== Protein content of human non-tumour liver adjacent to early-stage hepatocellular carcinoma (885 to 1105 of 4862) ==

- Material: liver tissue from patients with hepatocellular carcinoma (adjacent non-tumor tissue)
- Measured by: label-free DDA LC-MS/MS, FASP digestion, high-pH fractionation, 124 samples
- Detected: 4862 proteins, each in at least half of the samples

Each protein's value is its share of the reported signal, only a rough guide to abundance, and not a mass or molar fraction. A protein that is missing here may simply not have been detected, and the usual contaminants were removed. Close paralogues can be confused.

- STEAP3 Metalloreductase STEAP3 [Q658P3] | 120 ppm
- XYLB Xylulose kinase [O75191] | 120 ppm
- RPL26 Large ribosomal subunit protein uL24 [P61254] | 120 ppm, found in 108 of 124
- CHDH Choline dehydrogenase, mitochondrial [Q8NE62] | 120 ppm
- ATP1B1 Sodium/potassium-transporting ATPase subunit beta-1 [P05026] | 120 ppm
- DLAT Dihydrolipoyllysine-residue acetyltransferase component of pyruvate dehydrogenase complex, mitochondrial [P10515] | 120 ppm
- TNXB Tenascin-X [P22105] | 120 ppm
- LACTB2 Endoribonuclease LACTB2 [Q53H82] | 120 ppm
- CAPNS1 Calpain small subunit 1 [P04632] | 120 ppm, found in 122 of 124
- S100A8 Protein S100-A8 [P05109] | 120 ppm, found in 114 of 124
- PSMB4 Proteasome subunit beta type-4 [P28070] | 120 ppm, found in 123 of 124
- MAP4 Microtubule-associated protein 4 [P27816] | 120 ppm
- COASY Bifunctional coenzyme A synthase [Q13057] | 120 ppm
- UBE2N Ubiquitin-conjugating enzyme E2 N [P61088] | 120 ppm
- DECR2 Peroxisomal 2,4-dienoyl-CoA reductase [(3E)-enoyl-CoA-producing] [Q9NUI1] | 120 ppm
- ILF2 Interleukin enhancer-binding factor 2 [Q12905] | 120 ppm
- KYNU Kynureninase [Q16719] | 120 ppm
- ARF4 ADP-ribosylation factor 4 [P18085] | 120 ppm
- UCHL3 Ubiquitin carboxyl-terminal hydrolase isozyme L3 [P15374] | 120 ppm
- MYLK Myosin light chain kinase, smooth muscle [Q15746] | 120 ppm
- HMGCS1 Hydroxymethylglutaryl-CoA synthase, cytoplasmic [Q01581] | 120 ppm
- MTHFS 5-formyltetrahydrofolate cyclo-ligase [P49914] | 120 ppm
- AKR1B10 Aldo-keto reductase family 1 member B10 [O60218] | 120 ppm, found in 123 of 124
- EIF2S3/EIF2S3B Eukaryotic translation initiation factor 2 subunit 3 [P41091] | 120 ppm
- SDSL Serine dehydratase-like [Q96GA7] | 120 ppm
- MGST2 Microsomal glutathione S-transferase 2 [Q99735] | 120 ppm
- PDHB Pyruvate dehydrogenase E1 component subunit beta, mitochondrial [P11177] | 120 ppm, found in 122 of 124
- FAHD1 Oxaloacetate tautomerase FAHD1, mitochondrial [Q6P587] | 120 ppm
- TGFBI Transforming growth factor-beta-induced protein ig-h3 [Q15582] | 120 ppm
- AP2A2 AP-2 complex subunit alpha-2 [O94973] | 120 ppm
- CBR3 Carbonyl reductase [NADPH] 3 [O75828] | 120 ppm, found in 116 of 124
- ASGR2 Asialoglycoprotein receptor 2 [P07307] | 120 ppm
- DDX1 ATP-dependent RNA helicase DDX1 [Q92499] | 120 ppm
- ILK Scaffold protein ILK [Q13418] | 120 ppm
- RPS26/RPS26P11 Small ribosomal subunit protein eS26 [P62854] | 120 ppm
- BPNT1 3'(2'),5'-bisphosphate nucleotidase 1 [O95861] | 120 ppm
- PSMB8 Proteasome subunit beta type-8 [P28062] | 110 ppm
- RAB5C Ras-related protein Rab-5C [P51148] | 110 ppm
- MLYCD Malonyl-CoA decarboxylase, mitochondrial [O95822] | 110 ppm
- NAXE NAD(P)H-hydrate epimerase [Q8NCW5] | 110 ppm, found in 123 of 124
- SSR4 Translocon-associated protein subunit delta [P51571] | 110 ppm
- CPNE3 Copine-3 [O75131] | 110 ppm
- MRC1 Macrophage mannose receptor 1 [P22897] | 110 ppm
- NQO2 Ribosyldihydronicotinamide dehydrogenase [quinone] [P16083] | 110 ppm
- SCLY Selenocysteine lyase [Q96I15] | 110 ppm
- ORM2 Alpha-1-acid glycoprotein 2 [P19652] | 110 ppm, found in 123 of 124
- SDS L-serine dehydratase/L-threonine deaminase [P20132] | 110 ppm, found in 122 of 124
- IDI1 Isopentenyl-diphosphate Delta-isomerase 1 [Q13907] | 110 ppm
- RPL35A Large ribosomal subunit protein eL33 [P18077] | 110 ppm
- LRRC47 Leucine-rich repeat-containing protein 47 [Q8N1G4] | 110 ppm
- RPS18 Small ribosomal subunit protein uS13 [P62269] | 110 ppm, found in 123 of 124
- GFUS GDP-L-fucose synthase [Q13630] | 110 ppm
- LTF Lactotransferrin [P02788] | 110 ppm
- HDHD3 Haloacid dehalogenase-like hydrolase domain-containing protein 3 [Q9BSH5] | 110 ppm
- SPTBN2 Spectrin beta chain, non-erythrocytic 2 [O15020] | 110 ppm, found in 123 of 124
- NAGK N-acetyl-D-glucosamine kinase [Q9UJ70] | 110 ppm, found in 123 of 124
- SERBP1 SERPINE1 mRNA-binding protein 1 [Q8NC51] | 110 ppm
- GCN1 Stalled ribosome sensor GCN1 [Q92616] | 110 ppm
- AP2M1 AP-2 complex subunit mu [Q96CW1] | 110 ppm
- TTC36 Tetratricopeptide repeat protein 36 [A6NLP5] | 110 ppm
- FDXR NADPH:adrenodoxin oxidoreductase, mitochondrial [P22570] | 110 ppm
- EIF2S1 Eukaryotic translation initiation factor 2 subunit 1 [P05198] | 110 ppm
- RPS15 Small ribosomal subunit protein uS19 [P62841] | 110 ppm
- NHERF1 Na(+)/H(+) exchange regulatory cofactor NHE-RF1 [O14745] | 110 ppm
- SERPINA3 Alpha-1-antichymotrypsin [P01011] | 110 ppm, found in 123 of 124
- A1BG Alpha-1B-glycoprotein [P04217] | 110 ppm
- NSDHL Sterol-4-alpha-carboxylate 3-dehydrogenase, decarboxylating [Q15738] | 110 ppm
- TOMM70 Mitochondrial import receptor subunit TOM70 [O94826] | 110 ppm
- SLCO1B1 Solute carrier organic anion transporter family member 1B1 [Q9Y6L6] | 110 ppm
- RPS11 Small ribosomal subunit protein uS17 [P62280] | 110 ppm
- MLEC Malectin [Q14165] | 110 ppm, found in 123 of 124
- AP2B1 AP-2 complex subunit beta [P63010] | 110 ppm
- RAB6A Ras-related protein Rab-6A [P20340] | 110 ppm, found in 122 of 124
- RPL28 Large ribosomal subunit protein eL28 [P46779] | 110 ppm, found in 122 of 124
- FAM162A Protein FAM162A [Q96A26] | 110 ppm
- TNKS1BP1 182 kDa tankyrase-1-binding protein [Q9C0C2] | 110 ppm
- SSB Lupus La protein [P05455] | 110 ppm
- MYDGF Myeloid-derived growth factor [Q969H8] | 110 ppm
- RPL23 Large ribosomal subunit protein uL14 [P62829] | 110 ppm, found in 122 of 124
- CLIC4 Chloride intracellular channel protein 4 [Q9Y696] | 110 ppm
- TMED2 Transmembrane emp24 domain-containing protein 2 [Q15363] | 110 ppm, found in 123 of 124
- CISD1 CDGSH iron-sulfur domain-containing protein 1 [Q9NZ45] | 110 ppm
- EHD3 EH domain-containing protein 3 [Q9NZN3] | 110 ppm
- NOMO2/NOMO3 BOS complex subunit NOMO2 [Q5JPE7] | 110 ppm
- MVP Major vault protein [Q14764] | 100 ppm
- AZGP1 Zinc-alpha-2-glycoprotein [P25311] | 100 ppm
- YARS1 Tyrosine--tRNA ligase, cytoplasmic [P54577] | 100 ppm
- KHSRP Far upstream element-binding protein 2 [Q92945] | 100 ppm
- SCRN2 Secernin-2 [Q96FV2] | 100 ppm
- TPMT Thiopurine S-methyltransferase [P51580] | 100 ppm
- CYB5B Cytochrome b5 type B [O43169] | 100 ppm
- HEBP2 Heme-binding protein 2 [Q9Y5Z4] | 100 ppm, found in 122 of 124
- MATR3 Matrin-3 [P43243] | 100 ppm
- MYO1C Unconventional myosin-Ic [O00159] | 100 ppm
- ARHGAP1 Rho GTPase-activating protein 1 [Q07960] | 100 ppm
- SSR1 Translocon-associated protein subunit alpha [P43307] | 100 ppm
- DDX17 Probable ATP-dependent RNA helicase DDX17 [Q92841] | 100 ppm
- ASMTL Probable bifunctional dTTP/UTP pyrophosphatase/methyltransferase protein [O95671] | 100 ppm
- MT-CO3 Cytochrome c oxidase subunit 3 [P00414] | 100 ppm
- HSPG2 Basement membrane-specific heparan sulfate proteoglycan core protein [P98160] | 100 ppm
- PARVA Alpha-parvin [Q9NVD7] | 100 ppm
- ITIH4 Inter-alpha-trypsin inhibitor heavy chain H4 [Q14624] | 100 ppm, found in 123 of 124
- PSMD6 26S proteasome non-ATPase regulatory subunit 6 [Q15008] | 100 ppm
- PSMD5 26S proteasome non-ATPase regulatory subunit 5 [Q16401] | 100 ppm
- C5 Complement C5 [P01031] | 100 ppm
- MMAB Corrinoid adenosyltransferase MMAB [Q96EY8] | 100 ppm
- ARL8A ADP-ribosylation factor-like protein 8A [Q96BM9] | 100 ppm
- PSMD3 26S proteasome non-ATPase regulatory subunit 3 [O43242] | 100 ppm
- ABHD10 Palmitoyl-protein thioesterase ABHD10, mitochondrial [Q9NUJ1] | 100 ppm
- IPO5 Importin-5 [O00410] | 100 ppm
- DNAJA1 DnaJ homolog subfamily A member 1 [P31689] | 100 ppm
- RPL32 Large ribosomal subunit protein eL32 [P62910] | 100 ppm
- SEC61B Protein transport protein Sec61 subunit beta [P60468] | 100 ppm
- NIPSNAP3A Protein NipSnap homolog 3A [Q9UFN0] | 100 ppm
- TRIM25 E3 ubiquitin/ISG15 ligase TRIM25 [Q14258] | 100 ppm
- PRKAR1A cAMP-dependent protein kinase type I-alpha regulatory subunit [P10644] | 100 ppm
- NDUFA4 Cytochrome c oxidase subunit NDUFA4 [O00483] | 100 ppm
- DCTN1 Dynactin subunit 1 [Q14203] | 99 ppm
- ATP6V1A V-type proton ATPase catalytic subunit A [P38606] | 99 ppm
- MSRA Mitochondrial peptide methionine sulfoxide reductase [Q9UJ68] | 99 ppm
- DCTN2 Dynactin subunit 2 [Q13561] | 99 ppm, found in 123 of 124
- MPC2 Mitochondrial pyruvate carrier 2 [O95563] | 99 ppm
- HRG Histidine-rich glycoprotein [P04196] | 99 ppm, found in 123 of 124
- PPP1R7 Protein phosphatase 1 regulatory subunit 7 [Q15435] | 98 ppm
- HPRT1 Hypoxanthine-guanine phosphoribosyltransferase [P00492] | 97 ppm
- HNRNPF Heterogeneous nuclear ribonucleoprotein F [P52597] | 97 ppm, found in 123 of 124
- AKR1B1 Aldo-keto reductase family 1 member B1 [P15121] | 97 ppm, found in 123 of 124
- TRIM28 Transcription intermediary factor 1-beta [Q13263] | 97 ppm
- NME1 Nucleoside diphosphate kinase A [P15531] | 97 ppm
- TMED7 Transmembrane emp24 domain-containing protein 7 [Q9Y3B3] | 97 ppm
- HEBP1 Heme-binding protein 1 [Q9NRV9] | 97 ppm
- H3-3A Histone H3.3 [P84243] | 97 ppm, found in 114 of 124
- LGALS3BP Galectin-3-binding protein [Q08380] | 97 ppm, found in 123 of 124
- OPA1 Dynamin-like GTPase OPA1, mitochondrial [O60313] | 96 ppm
- ADHFE1 Hydroxyacid-oxoacid transhydrogenase, mitochondrial [Q8IWW8] | 96 ppm, found in 122 of 124
- PMPCA Mitochondrial-processing peptidase subunit alpha [Q10713] | 96 ppm, found in 122 of 124
- BCKDHB 2-oxoisovalerate dehydrogenase subunit beta, mitochondrial [P21953] | 96 ppm, found in 123 of 124
- ATP5MK ATP synthase F(0) complex subunit k, mitochondrial [Q96IX5] | 96 ppm
- BPHL Serine hydrolase BPHL [Q86WA6] | 96 ppm
- TPT1 Translationally-controlled tumor protein [P13693] | 96 ppm
- FBLN1 Fibulin-1 [P23142] | 95 ppm
- RAB1A Ras-related protein Rab-1A [P62820] | 94 ppm, found in 123 of 124
- IARS1 Isoleucine--tRNA ligase, cytoplasmic [P41252] | 94 ppm
- MACF1 Microtubule-actin cross-linking factor 1, isoforms 1/2/3/4/5 [Q9UPN3] | 94 ppm, found in 123 of 124
- REEP5 Receptor expression-enhancing protein 5 [Q00765] | 94 ppm, found in 123 of 124
- RPS25 Small ribosomal subunit protein eS25 [P62851] | 94 ppm, found in 123 of 124
- PSMD7 26S proteasome non-ATPase regulatory subunit 7 [P51665] | 94 ppm
- SPCS2 Signal peptidase complex subunit 2 [Q15005] | 94 ppm
- CSTB Cystatin-B [P04080] | 94 ppm
- SRPRB Signal recognition particle receptor subunit beta [Q9Y5M8] | 94 ppm
- PHKA2 Phosphorylase b kinase regulatory subunit alpha, liver isoform [P46019] | 94 ppm
- PITPNB Phosphatidylinositol transfer protein beta isoform [P48739] | 93 ppm
- RPL34 Large ribosomal subunit protein eL34 [P49207] | 93 ppm, found in 120 of 124
- XPO1 Exportin-1 [O14980] | 93 ppm
- SLC39A14 Metal cation symporter ZIP14 [Q15043] | 93 ppm
- AK1 Adenylate kinase isoenzyme 1 [P00568] | 93 ppm
- OTUB1 Ubiquitin thioesterase OTUB1 [Q96FW1] | 92 ppm
- ABCB11 Bile salt export pump [O95342] | 92 ppm
- DAD1 Dolichyl-diphosphooligosaccharide--protein glycosyltransferase subunit DAD1 [P61803] | 92 ppm
- SAT2 Thialysine N-epsilon-acetyltransferase [Q96F10] | 92 ppm
- DHCR7 7-dehydrocholesterol reductase [Q9UBM7] | 91 ppm, found in 123 of 124
- EIF3C/EIF3CL Eukaryotic translation initiation factor 3 subunit C [Q99613] | 91 ppm
- MVK Mevalonate kinase [Q03426] | 91 ppm
- RBKS Ribokinase [Q9H477] | 91 ppm
- PSMB6 Proteasome subunit beta type-6 [P28072] | 91 ppm, found in 123 of 124
- H1-4 Histone H1.4 [P10412] | 91 ppm, found in 119 of 124
- UAP1 UDP-N-acetylhexosamine pyrophosphorylase [Q16222] | 90 ppm
- SNTB1 Beta-1-syntrophin [Q13884] | 90 ppm
- EHD2 EH domain-containing protein 2 [Q9NZN4] | 90 ppm
- NDUFS2 NADH dehydrogenase [ubiquinone] iron-sulfur protein 2, mitochondrial [O75306] | 90 ppm
- TNS1 Tensin-1 [Q9HBL0] | 90 ppm
- COX7A2 Cytochrome c oxidase subunit 7A2, mitochondrial [P14406] | 90 ppm
- GSTT1 Glutathione S-transferase theta-1 [P30711] | 90 ppm, found in 66 of 124
- UFL1 E3 UFM1-protein ligase 1 [O94874] | 90 ppm
- GLYCTK Glycerate kinase [Q8IVS8] | 90 ppm
- SLC25A15 Mitochondrial ornithine transporter 1 [Q9Y619] | 89 ppm
- HACL1 2-hydroxyacyl-CoA lyase 1 [Q9UJ83] | 89 ppm
- HLA-DRA HLA class II histocompatibility antigen, DR alpha chain [P01903] | 89 ppm
- EIF4A2 Eukaryotic initiation factor 4A-II [Q14240] | 88 ppm
- HEXB Beta-hexosaminidase subunit beta [P07686] | 88 ppm, found in 123 of 124
- CSE1L Exportin-2 [P55060] | 88 ppm
- SUCLA2 Succinate--CoA ligase [ADP-forming] subunit beta, mitochondrial [Q9P2R7] | 87 ppm
- COX5A Cytochrome c oxidase subunit 5A, mitochondrial [P20674] | 87 ppm
- SRSF1 Serine/arginine-rich splicing factor 1 [Q07955] | 87 ppm
- FN3K Fructosamine-3-kinase [Q9H479] | 87 ppm, found in 123 of 124
- TTPA Alpha-tocopherol transfer protein [P49638] | 87 ppm
- GNB1 Guanine nucleotide-binding protein G(I)/G(S)/G(T) subunit beta-1 [P62873] | 87 ppm, found in 122 of 124
- RPL35 Large ribosomal subunit protein uL29 [P42766] | 87 ppm, found in 123 of 124
- RPS23 Small ribosomal subunit protein uS12 [P62266] | 87 ppm, found in 121 of 124
- THNSL1 Threonine synthase-like 1 [Q8IYQ7] | 87 ppm
- MTAP S-methyl-5'-thioadenosine phosphorylase [Q13126] | 87 ppm, found in 122 of 124
- SEPTIN11 Septin-11 [Q9NVA2] | 87 ppm
- TTLL12 Tubulin--tyrosine ligase-like protein 12 [Q14166] | 86 ppm, found in 123 of 124
- MGLL Monoglyceride lipase [Q99685] | 86 ppm
- PCMT1 Protein-L-isoaspartate(D-aspartate) O-methyltransferase [P22061] | 86 ppm
- LAMP1 Lysosome-associated membrane glycoprotein 1 [P11279] | 86 ppm, found in 115 of 124
- IGHV3-13 Immunoglobulin heavy variable 3-13 [P01766] | 86 ppm
- SNX5 Sorting nexin-5 [Q9Y5X3] | 86 ppm
- RBM25 RNA-binding protein 25 [P49756] | 86 ppm, found in 123 of 124
- AIMP1 Aminoacyl tRNA synthase complex-interacting multifunctional protein 1 [Q12904] | 86 ppm
- LMNB1 Lamin-B1 [P20700] | 85 ppm
- PRELP Prolargin [P51888] | 85 ppm
- PDZK1/PDZK1P1 Na(+)/H(+) exchange regulatory cofactor NHE-RF3 [Q5T2W1] | 85 ppm
- ASPH Aspartyl/asparaginyl beta-hydroxylase [Q12797] | 85 ppm
- RPL14 Large ribosomal subunit protein eL14 [P50914] | 85 ppm
- RPL13A Large ribosomal subunit protein uL13 [P40429] | 85 ppm
- TXNL1 Thioredoxin-like protein 1 [O43396] | 85 ppm
- VAPB Vesicle-associated membrane protein-associated protein B/C [O95292] | 84 ppm
- MT1X Metallothionein-1X [P80297] | 84 ppm
- DBNL Drebrin-like protein [Q9UJU6] | 84 ppm
- NUTF2 Nuclear transport factor 2 [P61970] | 84 ppm, found in 122 of 124
- SEC24D Protein transport protein Sec24D [O94855] | 83 ppm
- COX5B Cytochrome c oxidase subunit 5B, mitochondrial [P10606] | 83 ppm
- SEPHS2 Selenide, water dikinase 2 [Q99611] | 83 ppm, found in 123 of 124
- FAM114A1 Protein NOXP20 [Q8IWE2] | 83 ppm
- CDC37 Hsp90 co-chaperone Cdc37 [Q16543] | 83 ppm
- EIF3L Eukaryotic translation initiation factor 3 subunit L [Q9Y262] | 83 ppm
- COQ9 Ubiquinone biosynthesis protein COQ9, mitochondrial [O75208] | 82 ppm
- BCL2L13 Bcl-2-like protein 13 [Q9BXK5] | 82 ppm
- PICALM Phosphatidylinositol-binding clathrin assembly protein [Q13492] | 82 ppm
- GLYATL1 Glycine N-acyltransferase-like protein 1 [Q969I3] | 82 ppm, found in 123 of 124